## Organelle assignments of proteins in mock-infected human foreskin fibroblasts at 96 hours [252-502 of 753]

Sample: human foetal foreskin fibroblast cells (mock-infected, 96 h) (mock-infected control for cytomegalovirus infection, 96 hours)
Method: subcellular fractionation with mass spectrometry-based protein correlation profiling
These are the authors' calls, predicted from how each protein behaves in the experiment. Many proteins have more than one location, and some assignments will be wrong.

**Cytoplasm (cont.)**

| gene | accession | name | note |
| --- | --- | --- | --- |
| RPS19 | P39019 | Small ribosomal subunit protein eS19 |  |
| RPS28 | P62857 | Small ribosomal subunit protein eS28 |  |
| RPS8 | P62241 | Small ribosomal subunit protein eS8 |  |
| RPSA | P08865 | Small ribosomal subunit protein uS2 |  |
| RTN1 | Q16799 | Reticulon-1 | UniProt gives endoplasmic reticulum and Golgi |
| RUVBL2 | Q9Y230 | RuvB-like 2 |  |
| S100A10 | P60903 | Protein S100-A10 |  |
| S100A11 | P31949 | Protein S100-A11 |  |
| S100A6 | P06703 | Protein S100-A6 |  |
| SCD5 | Q86SK9 | Stearoyl-CoA desaturase 5 | UniProt gives endoplasmic reticulum |
| SCRN1 | Q12765 | Secernin-1 |  |
| SEC13 | P55735 | Protein SEC13 homolog |  |
| SEC22B | O75396 | Vesicle-trafficking protein SEC22b | UniProt gives endoplasmic reticulum and Golgi |
| SEC23A | Q15436 | Protein transport protein Sec23A |  |
| SEPTIN9 | Q9UHD8 | Septin-9 |  |
| SERBP1 | Q8NC51 | SERPINE1 mRNA-binding protein 1 |  |
| SFT2D2 | O95562 | Vesicle transport protein SFT2B | UniProt gives membrane |
| SH3BGRL3 | Q9H299 | SH3 domain-binding glutamic acid-rich-like protein 3 |  |
| SLC16A7 | O60669 | Monocarboxylate transporter 2 |  |
| SLC7A5 | Q01650 | Large neutral amino acids transporter small subunit 1 | UniProt gives apical cell membrane and cell membrane |
| SND1 | Q7KZF4 | Staphylococcal nuclease domain-containing protein 1 |  |
| SNX9 | Q9Y5X1 | Sorting nexin-9 |  |
| SORBS3 | O60504 | Vinexin |  |
| SRM | P19623 | Spermidine synthase |  |
| ST13 | P50502 | Hsc70-interacting protein |  |
| STAT1 | P42224 | Signal transducer and activator of transcription 1-alpha/beta |  |
| STIP1 | P31948 | Stress-induced-phosphoprotein 1 |  |
| STK24 | Q9Y6E0 | Serine/threonine-protein kinase 24 |  |
| STMN2 | Q93045 | Stathmin-2 |  |
| TAGLN | Q01995 | Transgelin |  |
| TAGLN2 | P37802 | Transgelin-2 |  |
| TBC1D10A | Q9BXI6 | TBC1 domain family member 10A | UniProt gives cell projection and microvillus |
| TBC1D10B | Q4KMP7 | TBC1 domain family member 10B |  |
| TBCA | O75347 | Tubulin-specific chaperone A |  |
| TBCB | Q99426 | Tubulin-folding cofactor B |  |
| TCP1 | P17987 | T-complex protein 1 subunit alpha |  |
| TFG | Q92734 | Protein TFG | UniProt gives endoplasmic reticulum |
| TGM2 | P21980 | Protein-glutamine gamma-glutamyltransferase 2 |  |
| TKT | P29401 | Transketolase |  |
| TM4SF1 | P30408 | Transmembrane 4 L6 family member 1 | UniProt gives membrane |
| TMEM237 | Q96Q45 | Transmembrane protein 237 | UniProt gives membrane and cell projection |
| TMEM87B | Q96K49 | Transmembrane protein 87B | UniProt gives Golgi |
| TMSB10 | P63313 | Thymosin beta-10 |  |
| TNKS1BP1 | Q9C0C2 | 182 kDa tankyrase-1-binding protein |  |
| TNS3 | Q68CZ2 | Tensin-3 | UniProt gives cell junction and focal adhesion |
| TOLLIP | Q9H0E2 | Toll-interacting protein |  |
| TOM1L2 | Q6ZVM7 | TOM1-like protein 2 |  |
| TPI1 | P60174 | Triosephosphate isomerase |  |
| TRIOBP | Q9H2D6 | TRIO and F-actin-binding protein |  |
| TRIP11 | Q15643 | Thyroid receptor-interacting protein 11 |  |
| TUBB | P07437 | Tubulin beta chain |  |
| TUBB2A | Q13885 | Tubulin beta-2A chain |  |
| TUBB3 | Q13509 | Tubulin beta-3 chain |  |
| TUBB4B | P68371 | Tubulin beta-4B chain |  |
| TUBB6 | Q9BUF5 | Tubulin beta-6 chain |  |
| TXN | P10599 | Thioredoxin |  |
| UBA1 | P22314 | Ubiquitin-like modifier-activating enzyme 1 |  |
| UBE2L3 | P68036 | Ubiquitin-conjugating enzyme E2 L3 |  |
| UBE2N | P61088 | Ubiquitin-conjugating enzyme E2 N |  |
| UCHL1 | P09936 | Ubiquitin carboxyl-terminal hydrolase isozyme L1 |  |
| UGDH | O60701 | UDP-glucose 6-dehydrogenase |  |
| USO1 | O60763 | General vesicular transport factor p115 |  |
| USP47 | Q96K76 | Ubiquitin carboxyl-terminal hydrolase 47 |  |
| USP5 | P45974 | Ubiquitin carboxyl-terminal hydrolase 5 |  |
| VAMP3 | Q15836 | Vesicle-associated membrane protein 3 | UniProt gives early endosome membrane and recycling endosome membrane |
| VAT1L | Q9HCJ6 | Synaptic vesicle membrane protein VAT-1 homolog-like |  |
| VCL | P18206 | Vinculin |  |
| VIM | P08670 | Vimentin |  |
| WDR1 | O75083 | WD repeat-containing protein 1 |  |
| XPO1 | O14980 | Exportin-1 |  |
| YARS1 | P54577 | Tyrosine--tRNA ligase, cytoplasmic |  |
| YES1 | P07947 | Tyrosine-protein kinase Yes |  |
| YWHAB | P31946 | 14-3-3 protein beta/alpha |  |
| YWHAG | P61981 | 14-3-3 protein gamma |  |
| YWHAH | Q04917 | 14-3-3 protein eta |  |
| YWHAQ | P27348 | 14-3-3 protein theta |  |
| YWHAZ | P63104 | 14-3-3 protein zeta/delta |  |
| ZYX | Q15942 | Zyxin |  |

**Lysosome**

| gene | protein id | protein | note |
| --- | --- | --- | --- |
| AGA | P20933 | N(4)-(beta-N-acetylglucosaminyl)-L-asparaginase |  |
| ARSA | P15289 | Arylsulfatase A |  |
| ARSB | P15848 | Arylsulfatase B |  |
| CCN1 | O00622 | CCN family member 1 | UniProt gives secreted |
| CKAP4 | Q07065 | Cytoskeleton-associated protein 4 | UniProt gives endoplasmic reticulum and cell membrane |
| CLN5 | O75503 | Bis(monoacylglycero)phosphate synthase CLN5 |  |
| COL4A2 | P08572 | Collagen alpha-2(IV) chain | UniProt gives secreted and extracellular space |
| COL5A1 | P20908 | Collagen alpha-1(V) chain | UniProt gives secreted and extracellular space |
| COL8A1 | P27658 | Collagen alpha-1(VIII) chain | UniProt gives secreted and extracellular space |
| CTBS | Q01459 | Di-N-acetylchitobiase |  |
| CTSA | P10619 | Lysosomal protective protein |  |
| CTSB | P07858 | Cathepsin B |  |
| CTSC | P53634 | Dipeptidyl peptidase 1 |  |
| CTSD | P07339 | Cathepsin D |  |
| CTSL | P07711 | Procathepsin L |  |
| CTSZ | Q9UBR2 | Cathepsin Z |  |
| DPP7 | Q9UHL4 | Dipeptidyl peptidase 2 |  |
| GAA | P10253 | Lysosomal alpha-glucosidase |  |
| GALNS | P34059 | N-acetylgalactosamine-6-sulfatase |  |
| GGH | Q92820 | Gamma-glutamyl hydrolase |  |
| GLA | P06280 | Alpha-galactosidase A |  |
| GLB1 | P16278 | Beta-galactosidase |  |
| GM2A | P17900 | Ganglioside GM2 activator |  |
| GNS | P15586 | N-acetylglucosamine-6-sulfatase |  |
| GRN | P28799 | Progranulin |  |
| GUSB | P08236 | Beta-glucuronidase |  |
| HEXA | P06865 | Beta-hexosaminidase subunit alpha |  |
| HEXB | P07686 | Beta-hexosaminidase subunit beta |  |
| IDUA | P35475 | Alpha-L-iduronidase |  |
| IKBIP | Q70UQ0 | Inhibitor of nuclear factor kappa-B kinase-interacting protein | UniProt gives endoplasmic reticulum |
| LGMN | Q99538 | Legumain |  |
| MAN2B1 | O00754 | Lysosomal alpha-mannosidase |  |
| MAN2B2 | Q9Y2E5 | Epididymis-specific alpha-mannosidase | UniProt gives secreted |
| MTDH | Q86UE4 | Protein LYRIC | UniProt gives endoplasmic reticulum and nucleus |
| NAGA | P17050 | Alpha-N-acetylgalactosaminidase |  |
| NAGLU | P54802 | Alpha-N-acetylglucosaminidase |  |
| NEU1 | Q99519 | Sialidase-1 |  |
| NPC2 | P61916 | NPC intracellular cholesterol transporter 2 |  |
| PLA2G15 | Q8NCC3 | Lysosomal phospholipase A and acyltransferase |  |
| PLBD2 | Q8NHP8 | Putative phospholipase B-like 2 |  |
| PPIC | P45877 | Peptidyl-prolyl cis-trans isomerase C | UniProt gives cytoplasm |
| PPT1 | P50897 | Palmitoyl-protein thioesterase 1 |  |
| PRCP | P42785 | Lysosomal Pro-X carboxypeptidase |  |
| PSAP | P07602 | Prosaposin |  |
| PTTG1IP | P53801 | Pituitary tumor-transforming gene 1 protein-interacting protein |  |
| RHPN2 | Q8IUC4 | Rhophilin-2 | UniProt gives cytoplasm and perinuclear region |
| RNASET2 | O00584 | Ribonuclease T2 |  |
| SCPEP1 | Q9HB40 | Retinoid-inducible serine carboxypeptidase | UniProt gives secreted |
| SGSH | P51688 | N-sulphoglucosamine sulphohydrolase |  |
| SIAE | Q9HAT2 | Sialate O-acetylesterase |  |
| SMPD1 | P17405 | Sphingomyelin phosphodiesterase |  |
| SMPDL3A | Q92484 | Cyclic GMP-AMP phosphodiesterase SMPDL3A | UniProt gives secreted |
| STT3A | P46977 | Dolichyl-diphosphooligosaccharide--protein glycosyltransferase subunit STT3A | UniProt gives endoplasmic reticulum |
| TPP1 | O14773 | Tripeptidyl-peptidase 1 |  |

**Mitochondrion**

| symbol | accession | description | note |
| --- | --- | --- | --- |
| AARS2 | Q5JTZ9 | Alanine--tRNA ligase, mitochondrial |  |
| AASS | Q9UDR5 | Alpha-aminoadipic semialdehyde synthase, mitochondrial |  |
| ABAT | P80404 | 4-aminobutyrate aminotransferase, mitochondrial |  |
| ABCB7 | O75027 | Iron-sulfur clusters transporter ABCB7, mitochondrial |  |
| ABHD11 | Q8NFV4 | sn-1-specific diacylglycerol lipase ABHD11 |  |
| ACAA2 | P42765 | 3-ketoacyl-CoA thiolase, mitochondrial |  |
| ACAD9 | Q9H845 | Complex I assembly factor ACAD9, mitochondrial |  |
| ACADM | P11310 | Medium-chain specific acyl-CoA dehydrogenase, mitochondrial |  |
| ACADSB | P45954 | Short/branched chain specific acyl-CoA dehydrogenase, mitochondrial |  |
| ACADVL | P49748 | Very long-chain specific acyl-CoA dehydrogenase, mitochondrial |  |
| ACO2 | Q99798 | Aconitate hydratase, mitochondrial |  |
| ACOT13 | Q9NPJ3 | Acyl-coenzyme A thioesterase 13 |  |
| ACOT9 | Q9Y305 | Acyl-coenzyme A thioesterase 9, mitochondrial |  |
| ACSF2 | Q96CM8 | Medium-chain acyl-CoA ligase ACSF2, mitochondrial |  |
| ACSF3 | Q4G176 | Malonate--CoA ligase ACSF3, mitochondrial |  |
| AFG3L2 | Q9Y4W6 | Mitochondrial inner membrane m-AAA protease component AFG3L2 |  |
| AGK | Q53H12 | Acylglycerol kinase, mitochondrial |  |
| AIFM1 | O95831 | Apoptosis-inducing factor 1, mitochondrial |  |
| AK2 | P54819 | Adenylate kinase 2, mitochondrial |  |
| AK3 | Q9UIJ7 | GTP:AMP phosphotransferase AK3, mitochondrial |  |
| ALDH18A1 | P54886 | Delta-1-pyrroline-5-carboxylate synthase |  |
| ALDH1B1 | P30837 | Aldehyde dehydrogenase X, mitochondrial |  |
| ALDH1L2 | Q3SY69 | Mitochondrial 10-formyltetrahydrofolate dehydrogenase |  |
| ALDH2 | P05091 | Aldehyde dehydrogenase, mitochondrial |  |
| ALDH4A1 | P30038 | Delta-1-pyrroline-5-carboxylate dehydrogenase, mitochondrial |  |
| ALDH6A1 | Q02252 | Methylmalonate-semialdehyde/malonate-semialdehyde dehydrogenase [acylating], mitochondrial |  |
| ALDH7A1 | P49419 | Alpha-aminoadipic semialdehyde dehydrogenase |  |
| ALDH9A1 | P49189 | 4-trimethylaminobutyraldehyde dehydrogenase | UniProt gives cytoplasm and cytosol |
| ASMTL | O95671 | Probable bifunctional dTTP/UTP pyrophosphatase/methyltransferase protein |  |
| ATAD3A | Q9NVI7 | ATPase family AAA domain-containing protein 3A |  |
| ATP5F1A | P25705 | ATP synthase F(1) complex subunit alpha, mitochondrial |  |
| ATP5F1B | P06576 | ATP synthase F(1) complex subunit beta, mitochondrial |  |
| ATP5F1D | P30049 | ATP synthase F(1) complex subunit delta, mitochondrial |  |
| ATP5IF1 | Q9UII2 | ATPase inhibitor, mitochondrial |  |
| ATP5PF | P18859 | ATP synthase peripheral stalk subunit F6, mitochondrial |  |
| ATP5PO | P48047 | ATP synthase peripheral stalk subunit OSCP, mitochondrial |  |
| ATPAF1 | Q5TC12 | ATP synthase mitochondrial F1 complex assembly factor 1 |  |
| BCAT2 | O15382 | Branched-chain-amino-acid aminotransferase, mitochondrial |  |
| BCKDHA | P12694 | 2-oxoisovalerate dehydrogenase subunit alpha, mitochondrial |  |
| BCS1L | Q9Y276 | Mitochondrial chaperone BCS1 |  |
| BPHL | Q86WA6 | Serine hydrolase BPHL |  |
| C8orf82 | Q6P1X6 | UPF0598 protein C8orf82 |  |
| CARD19 | Q96LW7 | Caspase recruitment domain-containing protein 19 |  |
| CARS2 | Q9HA77 | Probable cysteine--tRNA ligase, mitochondrial |  |
| CCDC51 | Q96ER9 | Mitochondrial potassium channel |  |
| CHCHD3 | Q9NX63 | MICOS complex subunit MIC19 |  |
| CHCHD4 | Q8N4Q1 | Mitochondrial intermembrane space import and assembly protein 40 |  |
| CHCHD6 | Q9BRQ6 | MICOS complex subunit MIC25 |  |
| CKAP5 | Q14008 | Cytoskeleton-associated protein 5 | UniProt gives cytoplasm and cytoskeleton |
| CLPP | Q16740 | ATP-dependent Clp protease proteolytic subunit, mitochondrial |  |
| COA6 | Q5JTJ3 | Cytochrome c oxidase assembly factor 6 homolog |  |
| COQ8B | Q96D53 | Atypical kinase COQ8B, mitochondrial |  |
| COX20 | Q5RI15 | Cytochrome c oxidase assembly protein COX20, mitochondrial |  |
| COX4I1 | P13073 | Cytochrome c oxidase subunit 4 isoform 1, mitochondrial |  |
| COX5A | P20674 | Cytochrome c oxidase subunit 5A, mitochondrial |  |
| COX5B | P10606 | Cytochrome c oxidase subunit 5B, mitochondrial |  |
| COX6B1 | P14854 | Cytochrome c oxidase subunit 6B1 |  |
| COX6C | P09669 | Cytochrome c oxidase subunit 6C |  |
| COX7A1 | P24310 | Cytochrome c oxidase subunit 7A1, mitochondrial |  |
| CPOX | P36551 | Oxygen-dependent coproporphyrinogen-III oxidase, mitochondrial |  |
| CPT1A | P50416 | Carnitine O-palmitoyltransferase 1, liver isoform |  |
| CPT2 | P23786 | Carnitine O-palmitoyltransferase 2, mitochondrial |  |
| CRAT | P43155 | Carnitine O-acetyltransferase |  |
| CRYZ | Q08257 | Quinone oxidoreductase | UniProt gives cytoplasm |
| CS | O75390 | Citrate synthase, mitochondrial |  |
| CYC1 | P08574 | Cytochrome c1, heme protein, mitochondrial |  |
| CYCS | P99999 | Cytochrome c |  |
| D2HGDH | Q8N465 | D-2-hydroxyglutarate dehydrogenase, mitochondrial |  |
| DAP3 | P51398 | Small ribosomal subunit protein mS29 |  |
| DARS2 | Q6PI48 | Aspartate--tRNA ligase, mitochondrial |  |
| DBT | P11182 | Lipoamide acyltransferase component of branched-chain alpha-keto acid dehydrogenase complex, mitochondrial |  |
| DECR1 | Q16698 | 2,4-dienoyl-CoA reductase [(3E)-enoyl-CoA-producing], mitochondrial |  |
| DIABLO | Q9NR28 | Diablo IAP-binding mitochondrial protein |  |
| DLAT | P10515 | Dihydrolipoyllysine-residue acetyltransferase component of pyruvate dehydrogenase complex, mitochondrial |  |
| DLD | P09622 | Dihydrolipoyl dehydrogenase, mitochondrial |  |
| DLST | P36957 | Dihydrolipoyllysine-residue succinyltransferase component of 2-oxoglutarate dehydrogenase complex, mitochondrial |  |
| DNAJA3 | Q96EY1 | DnaJ homolog subfamily A member 3, mitochondrial |  |
| DNAJC11 | Q9NVH1 | DnaJ homolog subfamily C member 11 |  |
| DNAJC19 | Q96DA6 | Mitochondrial import inner membrane translocase subunit TIM14 |  |
| DTYMK | P23919 | Thymidylate kinase |  |
| EARS2 | Q5JPH6 | Nondiscriminating glutamyl-tRNA synthetase EARS2, mitochondrial |  |
| ECH1 | Q13011 | Delta(3,5)-Delta(2,4)-dienoyl-CoA isomerase, mitochondrial |  |
| ECHS1 | P30084 | Enoyl-CoA hydratase, mitochondrial |  |
| ECI1 | P42126 | Enoyl-CoA delta isomerase 1, mitochondrial |  |
| ECSIT | Q9BQ95 | Evolutionarily conserved signaling intermediate in Toll pathway, mitochondrial |  |
| ENDOG | Q14249 | Endonuclease G, mitochondrial |  |
| ETFB | P38117 | Electron transfer flavoprotein subunit beta |  |
| ETFDH | Q16134 | Electron transfer flavoprotein-ubiquinone oxidoreductase, mitochondrial |  |
| ETHE1 | O95571 | Persulfide dioxygenase ETHE1, mitochondrial |  |
| EXOG | Q9Y2C4 | Nuclease EXOG, mitochondrial |  |
| FAHD2B | Q6P2I3 | Oxaloacetate tautomerase FAHD2B, mitochondrial |  |
| FAM136A | Q96C01 | Protein FAM136A |  |
| FDX1 | P10109 | Adrenodoxin, mitochondrial |  |
| FECH | P22830 | Ferrochelatase, mitochondrial |  |
| FH | P07954 | Fumarate hydratase, mitochondrial |  |
| FXN | Q16595 | Frataxin, mitochondrial |  |
| GADD45GIP1 | Q8TAE8 | Large ribosomal subunit protein mL64 |  |
| GATC | O43716 | Glutamyl-tRNA(Gln) amidotransferase subunit C, mitochondrial |  |
| GATD3 | P0DPI2 | Glutamine amidotransferase-like class 1 domain-containing protein 3, mitochondrial |  |
| GCSH | P23434 | Glycine cleavage system H protein, mitochondrial |  |
| GDAP1 | Q8TB36 | Ganglioside-induced differentiation-associated protein 1 |  |
| GFER | P55789 | FAD-linked sulfhydryl oxidase ALR |  |
| GHITM | Q9H3K2 | Growth hormone-inducible transmembrane protein |  |
| GK | P32189 | Glycerol kinase |  |
| GLRX5 | Q86SX6 | Glutaredoxin-related protein 5, mitochondrial |  |
| GOT2 | P00505 | Aspartate aminotransferase, mitochondrial |  |
| GPD2 | P43304 | Glycerol-3-phosphate dehydrogenase, mitochondrial |  |
| GRHPR | Q9UBQ7 | Glyoxylate reductase/hydroxypyruvate reductase |  |
| GRPEL1 | Q9HAV7 | GrpE protein homolog 1, mitochondrial |  |
| GRSF1 | Q12849 | G-rich sequence factor 1 |  |
| GUK1 | Q16774 | Guanylate kinase |  |
| HADH | Q16836 | Hydroxyacyl-coenzyme A dehydrogenase, mitochondrial |  |
| HADHA | P40939 | Trifunctional enzyme subunit alpha, mitochondrial |  |
| HADHB | P55084 | Trifunctional enzyme subunit beta, mitochondrial |  |
| HARS2 | P49590 | Histidine--tRNA ligase, mitochondrial |  |
| HCCS | P53701 | Holocytochrome c-type synthase |  |
| HIBCH | Q6NVY1 | 3-hydroxyisobutyryl-CoA hydrolase, mitochondrial |  |
| HSCB | Q8IWL3 | Iron-sulfur cluster co-chaperone protein HscB |  |
| HSD17B8 | Q92506 | (3R)-3-hydroxyacyl-CoA dehydrogenase |  |